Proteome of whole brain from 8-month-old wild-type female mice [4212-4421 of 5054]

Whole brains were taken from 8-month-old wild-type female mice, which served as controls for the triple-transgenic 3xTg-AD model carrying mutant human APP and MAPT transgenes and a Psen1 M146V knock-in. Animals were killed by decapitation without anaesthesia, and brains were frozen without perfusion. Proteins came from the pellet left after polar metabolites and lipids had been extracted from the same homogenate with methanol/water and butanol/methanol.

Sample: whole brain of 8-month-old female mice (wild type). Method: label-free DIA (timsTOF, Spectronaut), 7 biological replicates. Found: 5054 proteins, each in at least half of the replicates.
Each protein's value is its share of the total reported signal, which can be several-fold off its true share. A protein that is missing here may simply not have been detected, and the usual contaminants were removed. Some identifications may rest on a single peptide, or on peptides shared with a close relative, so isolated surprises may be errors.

* Cog5 Conserved oligomeric Golgi complex subunit 5 [Q8C0L8]	8.8 ppm
* Dnajc19 Mitochondrial import inner membrane translocase subunit TIM14 [Q9CQV7]	8.8 ppm
* Slc25a13 Electrogenic aspartate/glutamate antiporter SLC25A13, mitochondrial [Q9QXX4]	8.8 ppm
* Rftn1 Raftlin [Q6A0D4]	8.8 ppm
* Rpl35a Large ribosomal subunit protein eL33 [O55142]	8.8 ppm
* Mrpl41 Large ribosomal subunit protein mL41 [Q9CQN7]	8.8 ppm
* Pofut2 GDP-fucose protein O-fucosyltransferase 2 [Q8VHI3]	8.8 ppm
* Mrps9 Small ribosomal subunit protein uS9m [Q9D7N3]	8.8 ppm
* Serpina6 Corticosteroid-binding globulin [Q06770]	8.8 ppm
* Mrpl1 Large ribosomal subunit protein uL1m [Q99N96]	8.8 ppm
* Irf2bp1 Interferon regulatory factor 2-binding protein 1 [Q8R3Y8]	8.8 ppm
* Tbl1xr1 F-box-like/WD repeat-containing protein TBL1XR1 [Q8BHJ5]	8.8 ppm
* Sdc4 Syndecan-4 [O35988]	8.7 ppm
* Sirt3 NAD-dependent protein deacetylase sirtuin-3 [Q8R104]	8.7 ppm
* Npepl1 Probable aminopeptidase NPEPL1 [Q6NSR8]	8.7 ppm
* Nacad NAC-alpha domain-containing protein 1 [Q5SWP3]	8.7 ppm
* Ubqln4 Ubiquilin-4 [Q99NB8]	8.7 ppm
* Shisa9 Protein shisa-9 [Q9CZN4]	8.7 ppm
* Cntn3 Contactin-3 [Q07409]	8.7 ppm
* Golga4 Golgin subfamily A member 4 [Q91VW5]	8.7 ppm
* Lbh Protein LBH [Q9CX60]	8.6 ppm
* Pla2g7 Platelet-activating factor acetylhydrolase [Q60963]	8.6 ppm
* Ube2j1 Ubiquitin-conjugating enzyme E2 J1 [F6SPK0]	8.6 ppm
* Ankrd34b Ankyrin repeat domain-containing protein 34B [Q3UUF8]	8.6 ppm
* Dkk3 Dickkopf-related protein 3 [Q9QUN9]	8.6 ppm
* Gstt3 Glutathione S-transferase theta-3 [Q99L20]	8.6 ppm
* Fip1l1 Pre-mRNA 3'-end-processing factor FIP1 [Q9D824]	8.6 ppm
* Pcdh17 Protocadherin 17 [E9PXF0]	8.6 ppm
* Ythdf2 YTH domain-containing family protein 2 [Q91YT7]	8.6 ppm
* Pon2 Serum paraoxonase/arylesterase 2 [Q62086]	8.6 ppm
* Uvrag UV radiation resistance-associated protein [Q8K245]	8.6 ppm
* Pde4a 3',5'-cyclic-AMP phosphodiesterase 4A [O89084]	8.5 ppm
* Olfm3 Noelin-3 [P63056]	8.5 ppm
* Dhx29 ATP-dependent RNA helicase DHX29 [Q6PGC1]	8.5 ppm
* Gm21985 Predicted gene 21985 [Q6P6P5]	8.5 ppm
* Ttyh2 Protein tweety homolog 2 [Q3TH73]	8.5 ppm
* Naa30 N-alpha-acetyltransferase 30 [Q8CES0]	8.5 ppm
* Elp4 Elongator complex protein 4 [Q9ER73]	8.5 ppm
* Kcnj4 Inward rectifier potassium channel 4 [P52189]	8.5 ppm
* Ighg2b Immunoglobulin heavy constant gamma 2B [A0A075B5P3]	8.5 ppm
* Aamp Angio-associated migratory protein [J3QN89]	8.5 ppm
* Pdcl3 Phosducin-like protein 3 [Q8BVF2]	8.5 ppm
* Ubl7 Ubiquitin-like protein 7 [Q91W67]	8.5 ppm
* Etnk1 Ethanolamine kinase 1 [Q9D4V0]	8.5 ppm
* Mrpl11 Large ribosomal subunit protein uL11m [Q9CQF0]	8.5 ppm
* Cd2ap CD2-associated protein [Q9JLQ0]	8.5 ppm
* Ccdc25 Coiled-coil domain-containing protein 25 [Q78PG9]	8.4 ppm
* Slc7a8 Large neutral amino acids transporter small subunit 2 [Q9QXW9]	8.4 ppm
* Sez6 Seizure protein 6 [Q7TSK2]	8.4 ppm
* Vldlr Very low-density lipoprotein receptor [P98156]	8.4 ppm
* Islr2 Immunoglobulin superfamily containing leucine-rich repeat protein 2 [Q5RKR3]	8.4 ppm
* Dffa DNA fragmentation factor subunit alpha [O54786]	8.4 ppm
* Dkc1 H/ACA ribonucleoprotein complex subunit DKC1 [Q9ESX5]	8.4 ppm
* Lpp Lipoma-preferred partner homolog [Q8BFW7]	8.4 ppm
* Serpinf2 Alpha-2-antiplasmin [Q61247]	8.4 ppm
* Fkbp15 FK506-binding protein 15 [Q6P9Q6]	8.4 ppm
* Sgsh Heparan N-sulfatase [Q9EQ08]	8.3 ppm
* Clec16a Protein CLEC16A [Q80U30]	8.3 ppm
* Amacr Alpha-methylacyl-CoA racemase [O09174]	8.3 ppm
* Nhsl2 NHS-like protein 2 [B1AXH1]	8.3 ppm
* Nlgn4l Neuroligin 4-like [B0F2B4]	8.3 ppm
* Dynlt3 Dynein light chain Tctex-type 3 [P56387]	8.3 ppm
* Mvb12b Multivesicular body subunit 12B [Q6KAU4]	8.3 ppm
* Plg Plasminogen [P20918]	8.3 ppm
* Celsr2 Cadherin EGF LAG seven-pass G-type receptor 2 [Q9R0M0]	8.3 ppm
* Zw10 Centromere/kinetochore protein zw10 homolog [O54692]	8.3 ppm
* Nt5c1a Cytosolic 5'-nucleotidase 1A [A3KFX0]	8.3 ppm
* Stom Stomatin [P54116]	8.3 ppm
* Pcm1 Pericentriolar material 1 protein [Q9R0L6]	8.3 ppm
* Kcnb1 Potassium voltage-gated channel subfamily B member 1 [Q03717]	8.2 ppm
* Wdr5 WD repeat-containing protein 5 [P61965]	8.2 ppm
* Ubap2 Ubiquitin-associated protein 2 [Q91VX2]	8.2 ppm
* Wdr6 tRNA (34-2'-O)-methyltransferase regulator WDR6 [Q99ME2]	8.2 ppm
* Kcnab3 Potassium voltage-gated channel, shaker-related subfamily, beta member 3 [Q8VD73]	8.2 ppm
* Seh1l Nucleoporin SEH1 [Q8R2U0]	8.2 ppm
* Cd38 ADP-ribosyl cyclase/cyclic ADP-ribose hydrolase 1 [P56528]	8.2 ppm
* Mrps17 Small ribosomal subunit protein uS17m [Q9CQE3]	8.2 ppm
* Jakmip3 Janus kinase and microtubule-interacting protein 3 [Q5DTN8]	8.1 ppm
* Yes1 Tyrosine-protein kinase Yes [Q04736]	8.1 ppm
* Fhip1b FHF complex subunit HOOK-interacting protein 1B [Q3U2I3]	8.1 ppm
* Pnck Calcium/calmodulin-dependent protein kinase type 1B [Q9QYK9]	8.1 ppm
* Xdh Xanthine dehydrogenase/oxidase [Q00519]	8.1 ppm
* Dpp9 Dipeptidyl peptidase 9 [Q8BVG4]	8.1 ppm
* Inppl1 Phosphatidylinositol 3,4,5-trisphosphate 5-phosphatase 2 [Q6P549]	8 ppm
* Lurap1 Leucine rich adaptor protein 1 [Q9D6I9]	8 ppm
* Mtmr12 Myotubularin-related protein 12 [Q80TA6]	8 ppm
* Glb1 Beta-galactosidase [P23780]	8 ppm
* Chga Chromogranin-A [P26339]	8 ppm
* Irs2 Insulin receptor substrate 2 [P81122]	8 ppm
* Necap2 Adaptin ear-binding coat-associated protein 2 [Q9D1J1]	8 ppm
* Arc Activity-regulated cytoskeleton-associated protein [Q9WV31]	8 ppm
* Ubp1 Upstream-binding protein 1 [Q811S7]	8 ppm
* Naa20 N-alpha-acetyltransferase 20 [P61600]	8 ppm
* Kit Mast/stem cell growth factor receptor Kit [P05532]	7.9 ppm
* Hscb Iron-sulfur cluster co-chaperone protein HscB [Q8K3A0]	7.9 ppm
* Ythdf3 YTH domain-containing family protein 3 [Q8BYK6]	7.9 ppm
* Snrpb2 U2 small nuclear ribonucleoprotein B'' [Q9CQI7]	7.9 ppm
* Serpina1d Alpha-1-antitrypsin 1-4 [Q00897]	7.9 ppm
* Gm2a Ganglioside GM2 activator [Q60648]	7.9 ppm
* C1qa Complement C1q subcomponent subunit A [P98086]	7.9 ppm
* Srgap1 SLIT-ROBO Rho GTPase-activating protein 1 [Q91Z69]	7.9 ppm
* Scrn2 Secernin-2 [Q8VCA8]	7.9 ppm
* Lrp1b Low-density lipoprotein receptor-related protein 1B [Q9JI18]	7.9 ppm
* Ipo11 Importin-11 [Q8K2V6]	7.8 ppm
* Nub1 NEDD8 ultimate buster 1 [P54729]	7.8 ppm
* Ccdc85a Coiled-coil domain-containing protein 85A [Q5SP85]	7.8 ppm
* Ikbkg NF-kappa-B essential modulator [O88522]	7.8 ppm
* Rfk Riboflavin kinase [Q8CFV9]	7.8 ppm
* Gabrb1 Gamma-aminobutyric acid receptor subunit beta-1 [P50571]	7.8 ppm
* Bicd2 Protein bicaudal D homolog 2 [Q921C5]	7.8 ppm
* Ggt1 Glutathione hydrolase 1 proenzyme [Q60928]	7.8 ppm
* Pm20d1 N-fatty-acyl-amino acid synthase/hydrolase PM20D1 [Q8C165]	7.8 ppm
* Nptx2 Neuronal pentraxin-2 [O70340]	7.8 ppm
* Ctif CBP80/20-dependent translation initiation factor [Q6PEE2]	7.8 ppm
* Smndc1 Survival of motor neuron-related-splicing factor 30 [Q8BGT7]	7.8 ppm
* Tapt1 Transmembrane anterior posterior transformation protein 1 [Q4VBD2]	7.8 ppm
* Kdm1a Lysine-specific histone demethylase 1A [Q6ZQ88]	7.8 ppm
* Phlpp1 PH domain leucine-rich repeat-containing protein phosphatase 1 [Q8CHE4]	7.8 ppm
* Creb1 Cyclic AMP-responsive element-binding protein 1 [Q01147]	7.8 ppm
* Mocs2 Molybdopterin synthase sulfur carrier subunit [F6ZGI7]	7.8 ppm
* Ctsa Lysosomal protective protein [P16675]	7.8 ppm
* Chat Choline O-acetyltransferase [Q03059]	7.7 ppm
* Olfm2 Noelin-2 [Q8BM13]	7.7 ppm
* Ssbp2/Ssbp3 Single-stranded DNA-binding protein 2 [Q9CYZ8]	7.7 ppm
* Pcdh19 Protocadherin-19 [Q80TF3]	7.6 ppm
* Amigo1 Amphoterin-induced protein 1 [Q80ZD8]	7.6 ppm
* Gfra1 GDNF family receptor alpha-1 [P97785]	7.6 ppm
* Mrpl49 Large ribosomal subunit protein mL49 [Q9CQ40]	7.6 ppm
* Slitrk2 SLIT and NTRK-like protein 2 [Q810C0]	7.6 ppm
* Map4k4 Mitogen-activated protein kinase kinase kinase kinase 4 [P97820]	7.6 ppm
* Adar Double-stranded RNA-specific adenosine deaminase [Q99MU3]	7.6 ppm
* Nup35 Nucleoporin NUP35 [Q8R4R6]	7.6 ppm
* Galm Galactose mutarotase [Q8K157]	7.6 ppm
* Smarcb1 SWI/SNF-related matrix-associated actin-dependent regulator of chromatin subfamily B member 1 [Q9Z0H3]	7.6 ppm
* Hook1 Protein Hook homolog 1 [Q8BIL5]	7.6 ppm
* Gstt2 Glutathione S-transferase theta-2 [Q61133]	7.6 ppm
* Ogfrl1 Opioid growth factor receptor-like protein 1 [Q8VE52]	7.6 ppm
* Dcaf6 DDB1- and CUL4-associated factor 6 [Q9DC22]	7.6 ppm
* Mlip Muscular LMNA-interacting protein [Q5FW52]	7.6 ppm
* Golga5 Golgin subfamily A member 5 [Q9QYE6]	7.6 ppm
* Sdhaf2 Succinate dehydrogenase assembly factor 2, mitochondrial [Q8C6I2]	7.6 ppm
* Acy3 N-acyl-aromatic-L-amino acid amidohydrolase (carboxylate-forming) [Q91XE4]	7.6 ppm
* Brap BRCA1-associated protein [Q99MP8]	7.5 ppm
* Tmed8 Protein TMED8 [Q3UHI4]	7.5 ppm
* Gadd45gip1 Large ribosomal subunit protein mL64 [Q9CR59]	7.5 ppm
* Pik3r2 Phosphatidylinositol 3-kinase regulatory subunit beta [O08908]	7.5 ppm
* Xpnpep3 Xaa-Pro aminopeptidase 3 [B7ZMP1]	7.5 ppm
* Nup107 Nuclear pore complex protein Nup107 [Q8BH74]	7.5 ppm
* Cast Calpastatin [P51125]	7.5 ppm
* Mtcl1 Microtubule cross-linking factor 1 [Q3UHU5]	7.5 ppm
* Enpp4 Bis(5'-adenosyl)-triphosphatase enpp4 [Q8BTJ4]	7.5 ppm
* Gatb Glutamyl-tRNA(Gln) amidotransferase subunit B, mitochondrial [Q99JT1]	7.5 ppm
* C4b Complement C4-B [P01029]	7.5 ppm
* Dner Delta and Notch-like epidermal growth factor-related receptor [Q8JZM4]	7.5 ppm
* Sdhd Succinate dehydrogenase [ubiquinone] cytochrome b small subunit, mitochondrial [Q9CXV1]	7.4 ppm
* Hbb-y Hemoglobin subunit epsilon-Y2 [P02104]	7.4 ppm
* Mtres1 Mitochondrial transcription rescue factor 1 [Q9CQF4]	7.4 ppm
* B4gat1 Beta-1,4-glucuronyltransferase 1 [Q8BWP8]	7.4 ppm
* Custos Protein CUSTOS [Q3UY34]	7.4 ppm
* Spag7 Sperm-associated antigen 7 [Q7TNE3]	7.4 ppm
* Bmerb1 bMERB domain-containing protein 1 [Q8R1Y2]	7.4 ppm
* Adrm1 Proteasomal ubiquitin receptor ADRM1 [Q9JKV1]	7.4 ppm
* Cdkn2aip CDKN2A-interacting protein [Q8BI72]	7.4 ppm
* Fhip2a FHF complex subunit HOOK interacting protein 2A [Q8CDM8]	7.4 ppm
* Spcs1 Microsomal signal peptidase 12 kDa subunit [A0A2I3BRW0]	7.4 ppm
* Tmod3 Tropomodulin-3 [Q9JHJ0]	7.4 ppm
* Cds1 Phosphatidate cytidylyltransferase 1 [P98191]	7.4 ppm
* Hrg Histidine-rich glycoprotein [Q9ESB3]	7.3 ppm
* C9orf72 Guanine nucleotide exchange factor C9orf72 homolog [Q6DFW0]	7.3 ppm
* Clvs2 Clavesin-2 [Q8BG92]	7.3 ppm
* Pik3r1 Phosphatidylinositol 3-kinase regulatory subunit alpha [P26450]	7.3 ppm
* Ptma Prothymosin alpha [P26350]	7.3 ppm
* Gstt1 Glutathione S-transferase theta-1 [Q64471]	7.3 ppm
* Rras Ras-related protein R-Ras [P10833]	7.3 ppm
* Gabra4 Gamma-aminobutyric acid receptor subunit alpha-4 [Q9D6F4]	7.3 ppm
* C1ql3 Complement C1q-like protein 3 [Q9ESN4]	7.3 ppm
* Ubtd2 Ubiquitin domain-containing protein 2 [Q6PGH0]	7.2 ppm
* Tbc1d23 TBC1 domain family member 23 [A0A2I3BRD1]	7.2 ppm
* Ppil3 Peptidyl-prolyl cis-trans isomerase-like 3 [Q9D6L8]	7.2 ppm
* Ngb Neuroglobin [Q9ER97]	7.2 ppm
* Rpl37a Large ribosomal subunit protein eL43 [P61514]	7.2 ppm
* Slc6a3 Sodium-dependent dopamine transporter [Q61327]	7.2 ppm
* Lrfn2 Leucine-rich repeat and fibronectin type-III domain-containing protein 2 [Q80TG9]	7.2 ppm
* Nup88 Nuclear pore complex protein Nup88 [Q8CEC0]	7.2 ppm
* Vps37a Vacuolar protein sorting-associated protein 37A [Q8CHS8]	7.2 ppm
* Dnajb14 DnaJ homolog subfamily B member 14 [Q149L6]	7.2 ppm
* Rpl36a Large ribosomal subunit protein eL42 [P83882]	7.2 ppm
* Nup160 Nuclear pore complex protein Nup160 [Q9Z0W3]	7.2 ppm
* Sema4d Semaphorin-4D [O09126]	7.2 ppm
* Prcp Lysosomal Pro-X carboxypeptidase [Q7TMR0]	7.2 ppm
* Nf2 Merlin [P46662]	7.2 ppm
* Dennd11 DENN domain-containing protein 11 [Q3UHG7]	7.2 ppm
* Prpf40b Pre-mRNA-processing factor 40 homolog B [Q80W14]	7.2 ppm
* Mul1 Mitochondrial ubiquitin ligase activator of NFKB 1 [Q8VCM5]	7.1 ppm
* Plin4 Perilipin-4 [O88492]	7.1 ppm
* Gng11 Guanine nucleotide-binding protein G(I)/G(S)/G(O) subunit gamma-11 [P61953]	7.1 ppm
* Snrpc U1 small nuclear ribonucleoprotein C [Q62241]	7.1 ppm
* Surf4 Surfeit locus protein 4 [Q64310]	7.1 ppm
* Sorcs3 VPS10 domain-containing receptor SorCS3 [Q8VI51]	7.1 ppm
* Fen1 Flap endonuclease 1 [Q91Z50]	7.1 ppm
* Txlna Alpha-taxilin [Q6PAM1]	7.1 ppm
* Ccm2 Cerebral cavernous malformations protein 2 homolog [Q8K2Y9]	7.1 ppm
* Polr2i DNA-directed RNA polymerase II subunit RPB9 [P60898]	7.1 ppm
* Dennd5a DENN domain-containing protein 5A [Q6PAL8]	7 ppm
* Becn1 Beclin-1 [O88597]	7 ppm
* Tmem178b Transmembrane protein 178B [A0A5F8MQ13]	7 ppm
* Tmem63b Mechanosensitive cation channel TMEM63B [Q3TWI9]	7 ppm
* Larp4b La-related protein 4B [Q6A0A2]	7 ppm
* Asphd1 Aspartate beta-hydroxylase domain-containing protein 1 [Q2TA57]	7 ppm
* Nrbf2 Nuclear receptor-binding factor 2 [Q8VCQ3]	7 ppm